UBQ8, Polyubiquitin 8, Arabidopsis thaliana

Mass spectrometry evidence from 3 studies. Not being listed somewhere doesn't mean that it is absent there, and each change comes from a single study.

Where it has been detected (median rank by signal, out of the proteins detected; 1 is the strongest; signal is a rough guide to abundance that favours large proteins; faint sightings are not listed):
  shoot | #180 of 2500 (2 studies, 72 to 300)

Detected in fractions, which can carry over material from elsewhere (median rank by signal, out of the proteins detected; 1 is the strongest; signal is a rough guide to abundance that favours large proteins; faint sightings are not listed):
  seedling-fungus co-culture, culture medium (Arabidopsis thaliana with Trichoderma harzianum) | #17 of 560 (1 study)

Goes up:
  G. diazotrophicus PAL5 volatiles (21 days) vs no volatiles, in roots of Arabidopsis thaliana seedlings: 3.1-fold (n=3)

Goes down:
  100 mM NaCl vs no added NaCl, in culture medium of Arabidopsis thaliana seedlings co-cultivated with Trichoderma harzianum CBS 226.95 in liquid PNM medium: 7.9-fold (n=3)